**Staphylococcus aureus Cell shape-determining protein MreC (SAOUHSC_01759) [Q2FXS6]**

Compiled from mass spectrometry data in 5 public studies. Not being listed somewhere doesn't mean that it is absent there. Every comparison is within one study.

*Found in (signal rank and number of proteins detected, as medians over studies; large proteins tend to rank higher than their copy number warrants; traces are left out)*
* cultured cells: no. 920 of 1500 (5 studies, 500 to 950)

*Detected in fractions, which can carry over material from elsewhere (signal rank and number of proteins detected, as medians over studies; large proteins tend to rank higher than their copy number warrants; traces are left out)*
* cultured cells, culture medium: no. 120 of 800 (1 study)
* cultured cells, cell surface: no. 190 of 750 (1 study)